**Rattus norvegicus Proz (Protein Z, vitamin K-dependent plasma glycoprotein)**

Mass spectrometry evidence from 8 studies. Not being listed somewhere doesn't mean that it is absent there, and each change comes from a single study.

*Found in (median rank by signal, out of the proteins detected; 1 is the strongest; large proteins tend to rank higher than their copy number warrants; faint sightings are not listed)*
  urine: #260 of 1900 (1 study)
  blood plasma: #140 of 230 (3 studies, 120 to 150)

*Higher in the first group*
  left ventricular myocardium of adult male Sprague-Dawley rats | 4 h after 13.5 min ischemia-reperfusion vs early time point, without preconditioning | 5.9x (n=8)
  lung tissue of rats | 3 h after oleic acid vs before treatment | 9x (n=3)
  lung tissue of rats | 6 h after oleic acid vs before treatment | 8x (n=3)
  lung tissue of rats | 24 h after oleic acid vs before treatment | 2.1x (n=3)
  spinal cord of adult Sprague-Dawley rats | cryoapplication spinal cord injury site vs intact (15 h) | 19x (n=2)

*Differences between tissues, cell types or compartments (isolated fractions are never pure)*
  femoral bone tissue of rats | defect callus with scaffold vs contralateral bone, non-diabetic rats, 21 days | 2.2x lower (n=4)